Title: Paired box protein Pax-5 (PAX5) in Homo sapiens [Q02548]

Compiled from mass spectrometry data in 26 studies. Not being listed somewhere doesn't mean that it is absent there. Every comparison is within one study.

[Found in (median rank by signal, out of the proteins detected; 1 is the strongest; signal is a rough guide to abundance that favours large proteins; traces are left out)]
tonsil: no. 84 of 5000 (1 study)
B cells: no. 1200 of 4400 (2 studies)
naive B cells: no. 1000 of 3300 (2 studies, 960 to 1100)
chronic lymphocytic leukemia cells: no. 1100 of 3800 (3 studies)
RS4;11 cells: no. 2000 of 5800 (1 study)
RC-K8 cells: no. 2700 of 7800 (1 study)
OCI-Ly1 cells: no. 2900 of 7900 (1 study)
JeKo-1 cells: no. 2600 of 5500 (1 study)
Merkel cell carcinoma xenograft tumor (Homo sapiens with Mus musculus): no. 4000 of 11000 (1 study)
NALM-6 cells: no. 3500 of 8100 (1 study)
HMy2.C1R cells: no. 3500 of 7700 (1 study)
Ramos cells: no. 3300 of 6600 (1 study)
SD-1 cells: no. 3200 of 5700 (1 study)
Burkitt lymphoma tumor: no. 3100 of 4900 (1 study)
SEM cells: no. 4400 of 8100 (1 study)
K562 cells: no. 5700 of 8100 (1 study)
COR-L24 cells: no. 5900 of 8500 (1 study)

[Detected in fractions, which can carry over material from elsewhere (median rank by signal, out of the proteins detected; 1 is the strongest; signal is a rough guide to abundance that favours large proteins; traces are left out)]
RPE1 cells, DNA-protein cross-links: no. 170 of 2200 (1 study)

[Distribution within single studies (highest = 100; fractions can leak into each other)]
haematopoietic and lymphoid cancer cell lines 100, bone cancer cell lines 7, biliary tract cancer cell lines 6, pleura cancer cell lines 4, down to thyroid cancer cells 1
RS4;11 cells 100, SD-1 cells 40
COG-LL-319h cells 100, COG-LL-402h cells 90, Kasumi-2 cells 90, P30-OHKUBO cells 86, down to P12-ICHIKAWA cells 28

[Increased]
day 1 vs day 0 of neuronal differentiation, in H9 human embryonic stem cells differentiating into induced neurons by NGN2 induction: 1.5× (n=2)
day 4 vs day 0 of neuronal differentiation, in H9 human embryonic stem cells differentiating into induced neurons by NGN2 induction: 4.4× (n=2)
day 6 vs day 0 of neuronal differentiation, in H9 human embryonic stem cells differentiating into induced neurons by NGN2 induction: 16× (n=2)
day 8 vs day 0 of neuronal differentiation, in H9 human embryonic stem cells differentiating into induced neurons by NGN2 induction: 19× (n=2); this study has 2 more such comparisons
day 3 of neuronal differentiation vs undifferentiated iPSCs, in human KOLF2.1J iPSCs differentiated into neurons in culture: quantified only in day 3 (n=5)

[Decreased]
EBV infection (2 days) vs uninfected, in primary B cells isolated from human peripheral blood and cultured: 1.4× (n=3)
EBV infection (4 days) vs uninfected, in primary B cells isolated from human peripheral blood and cultured: 2.9× (n=3)
EBV infection (7 days) vs uninfected, in primary B cells isolated from human peripheral blood and cultured: 3.3× (n=3)
EBV infection (14 days) vs uninfected, in primary B cells isolated from human peripheral blood and cultured: 4× (n=3)
EBV infection (28 days) vs uninfected, in primary B cells isolated from human peripheral blood and cultured: 3.9× (n=3)
96 h after BCR stimulation vs before stimulation, in primary chronic lymphocytic leukemia B cells from peripheral blood of patients, cultured ex vivo: 1.8× (n=6)
classical Hodgkin lymphoma cells vs germinal centre B cells, in laser-microdissected cells from FFPE lymph node tissue of a patient with composite lymphoma: 3.4× (n=4, technical repeats)
classical Hodgkin lymphoma cells vs small lymphocytic lymphoma cells, in laser-microdissected cells from FFPE lymph node tissue of a patient with composite lymphoma: 4.3× (n=4, technical repeats)
CTCF degradation by IAA (48 h) vs untreated, in human SEM B-cell acute lymphoblastic leukemia cells carrying an auxin-inducible degron on CTCF: 1.3× (n=3)

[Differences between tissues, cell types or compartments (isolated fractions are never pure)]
CD8+ T cells vs B cells, in Homo sapiens: quantified only in B cells (n=4)

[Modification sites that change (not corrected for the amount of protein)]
S206 phosphorylation (Q02548): 30 min anti-IgM stimulation vs unstimulated, both with DMSO solvent, in human BL-2 Burkitt lymphoma cells: 1.6× lower (n=2)
Y388 phosphotyrosine (Q02548): BTK L528W vs wild-type BTK, both DMSO-treated, in human TMD8 lymphoma cells expressing BTK: 1.9× lower (n=2)
Y388 phosphotyrosine (Q02548): pirtobrutinib vs DMSO in wild-type BTK cells, in human TMD8 lymphoma cells expressing BTK: 2× lower (n=2)